# OSJNBb0093E13.1 – Os03g0784400 protein, Oryza sativa

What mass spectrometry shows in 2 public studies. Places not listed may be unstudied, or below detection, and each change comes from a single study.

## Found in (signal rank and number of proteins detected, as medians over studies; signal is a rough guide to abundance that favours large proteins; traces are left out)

- seed; #1900 of 6000 (1 study)
- leaf; #4000 of 7700 (2 studies, 2900 to 5000)

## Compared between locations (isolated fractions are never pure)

- seed vs leaf — Oryza sativa — 1.7x higher (n=3)